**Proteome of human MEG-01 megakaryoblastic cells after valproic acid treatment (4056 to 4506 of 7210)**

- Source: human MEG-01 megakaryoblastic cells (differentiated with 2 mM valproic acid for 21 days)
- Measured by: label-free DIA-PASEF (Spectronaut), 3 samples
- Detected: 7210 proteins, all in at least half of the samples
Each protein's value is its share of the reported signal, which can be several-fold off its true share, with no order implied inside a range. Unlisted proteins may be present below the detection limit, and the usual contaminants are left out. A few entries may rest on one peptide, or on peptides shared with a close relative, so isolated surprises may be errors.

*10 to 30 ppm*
- AAMDC
- ABCD1
- ABHD6
- ABRAXAS2
- ACBD6
- ACE
- ACSS1
- ADAM17
- ADCK5
- ADCY6
- ADD3
- AFDN
- AGA
- AHR
- AKAP1
- AKAP13
- AKT1
- AKT1S1
- ALG8
- AMDHD2
- ANAPC1
- ANKS1A
- ANO6
- AP1G2
- AP1S1
- APIP
- APOL3
- APPL2
- ARB2A
- ARG1
- ARHGAP15
- ARHGAP35
- ARL5A
- ARSA
- ATP11B
- ATP13A2
- ATP2C1
- ATP6AP2
- ATP6V0A2
- ATPAF1
- ATXN10
- ATXN7L3B
- BAG4
- BAZ1B
- BCAM
- BCAS2
- BCKDHB
- BCL10
- BDH1
- BECN1
- BPHL
- BRCC3
- BRK1
- BSDC1
- BUD13
- C2orf49
- CA3
- CAMK1D
- CAPN7
- CARHSP1
- CARNMT1
- CASC3
- CASKIN2
- CAV2
- CCDC28A
- CCDC93
- CCNE1
- CCNH
- CCPG1
- CCRL2
- CCZ1B/CCZ1
- CD200R1
- CD58
- CDC37L1
- CDC42EP4
- CDYL
- CERS6
- CFAP58
- CHD1L
- CHMP1A
- CLDND1
- CLIP2
- CLPTM1L
- CNOT7
- COL18A1
- COX7A2L
- CPSF2
- CREB1
- CRNKL1
- CRYBB2
- CTDSP2
- CTTNBP2
- CTTNBP2NL
- CXorf38
- CXorf51A/CXorf51B
- CYP4V2
- DCP1A
- DCUN1D4
- DDA1
- DERL2
- DMAC2
- DMAP1
- DNAJC30
- DOCK11
- DST
- EAPP
- EIF4E2
- ELL
- ELOVL5
- EMC9
- EPB41L5
- EPHX1
- ERBIN
- ERC1
- ERCC3
- ERGIC2
- ERLEC1
- ESF1
- EXOC3
- EXOC7
- FAM174B
- FAM8A1
- FBRS
- FBXO22
- FCGR2B
- FDX2
- FLT4
- FTH1
- GABARAP
- GAK
- GCAT
- GDF15
- GGA3
- GHDC
- GMPPB
- GNG2
- GNL3L
- GOLIM4
- GOLPH3L
- GON7
- GPATCH8
- GPX7
- GSK3A
- GSTM1
- GTF2A2
- GTF2E1
- GTPBP2
- GUCY1B1
- HAUS5
- HECA
- HECTD4
- HERC2
- HERPUD2
- HEXIM1
- HLA-C
- HPF1
- ICMT
- IFIH1
- IFIT3
- IFT25
- IGLV1-47
- IGLV3-21
- IKBIP
- IL18R1
- IMPACT
- INTS14
- INTS9
- IPO11
- IPO13
- ISCA2
- ISG20L2
- JTB
- KCNK6
- KDELR1
- KDM4C
- KEAP1
- KHDC4
- KHDRBS3
- KIF2C
- KIN
- KLC4
- KLKB1
- KRAS
- KRT8
- LAT
- LCMT1
- LEPR
- LGALS3
- LIMK2
- LLGL1
- LYL1
- LYPLA2
- LYRM1
- LZIC
- MACROH2A2
- MADD
- MAEA
- MALT1
- MAP2K3
- MAP2K5
- MAP3K5
- MAT1A
- MBLAC2
- MCOLN1
- MED14
- MED20
- MED30
- MED8
- MEF2D
- MEN1
- METTL14
- METTL9
- MFGE8
- MKI67
- MMAA
- MMTAG2
- MORF4L2
- MOSPD2
- MPZL1
- MRFAP1
- MRI1
- MRM1
- MRPL30
- MRPL57
- MRPS18A
- MRPS18C
- MTFMT
- MTIF2
- MTIF3
- MTPN
- MVD
- MYO5A
- NACC1
- NCBP3
- NDUFAF6
- NEDD4
- NFATC2IP
- NFKB1
- NGLY1
- NHEJ1
- NHSL3
- NSMCE4A
- NT5C2
- NUDT16L1
- NUDT2
- NUP85
- NXT2/NXT1
- ODR4
- OPLAH
- ORAI1
- ORC3
- OTULIN
- OVCA2
- OXSM
- PACC1
- PALD1
- PANX1
- PAPSS2
- PARN
- PARP14
- PAXBP1
- PDCL
- PDCL3
- PDK2
- PDRG1
- PEX19
- PFKFB2
- PFKFB3
- PHF14
- PHF23
- PHF3
- PHKA2
- PIGG
- PIGN
- PIGO
- PIKFYVE
- PISD
- PITHD1
- PJA2
- PKN3
- PKP3
- PLEKHF2
- PLG
- PLOD2
- PLPP6
- POFUT2
- POGZ
- POLR3A
- POP7
- POU2F1
- PPP1R14A
- PPP2CA
- PPP2R5C
- PPP3CC
- PPP4C
- PREX1
- PRKACG
- PRKCH
- PRKCQ
- PRNP
- PROS1
- PRRC1
- PTER
- PTGR2
- PTPRF
- PUDP
- PUM2
- PXN
- QRICH1
- QTRT2
- RAB13
- RAB30
- RABEP1
- RABGAP1L
- RABGEF1
- RABL3
- RALBP1
- RAPGEF2
- RBCK1
- RBPMS2
- RCC1L
- RCN3
- RELCH
- REPS2
- RFC1
- RFLNB
- RGP1
- RIDA
- RNF185
- RNF214
- RPIA
- RPUSD2
- RTF1
- SAP30BP
- SARAF
- SATB1
- SCML2
- SDF2
- SDHAF4
- SDR39U1
- SELENOK
- SELENOS
- SFXN4
- SH3BP5L
- SIRT2
- SKAP2
- SLAIN2
- SLC25A36
- SLC25A42
- SLC2A4RG
- SLC33A1
- SLC46A3
- SLC4A1AP
- SLMAP
- SMC6
- SNUPN
- SPG7
- SPRYD7
- SRA1
- SREK1
- STAB1
- STAT6
- STAU2
- STRBP
- STX11
- STX17
- SURF2
- SVIP
- SYAP1
- SYCE1
- SZRD1
- TAOK1
- TBC1D10B
- TBCE
- TCAF2
- THAP11
- THNSL1
- THOC7
- TIE1
- TIMM8A
- TIMM8B
- TJAP1
- TJP2
- TM7SF2
- TMEM131L
- TMEM161A
- TMEM223
- TMEM259
- TMEM41B
- TMEM51
- TMEM63A
- TMEM87A
- TNFAIP8L2
- TNFAIP8L3
- TNRC6B
- TNS1
- TOM1L1
- TPX2
- TRAF2
- TRAF6
- TRAPPC12
- TRAPPC2L
- TRAPPC8
- TREML1
- TRIM24
- TRIM33
- TRIOBP
- TRIP13
- TRIT1
- TRMT2A
- TRMT61A
- TRPC4/TRPC5
- TSEN34
- TSKU
- TSPAN14
- TSSC4
- TTC19
- TTL
- TUSC3
- TUT7
- TVP23B
- UAP1
- UAP1L1
- UBE2B
- UBE2D2
- UBE2E1
- UBE2R2
- UBL7
- UNC119B
- URB1
- USP19
- USP4
- USP48
- UTP23
- VAMP3
- VPS13A
- VPS45
- VRK3
- WAC
- WASF1
- WDR55
- XPNPEP3
- YIF1B
- YPEL5
- ZDHHC5
- ZEB2
- ZMAT2
- ZNF385A
- ZNF598
- ZNF638
- ZNF787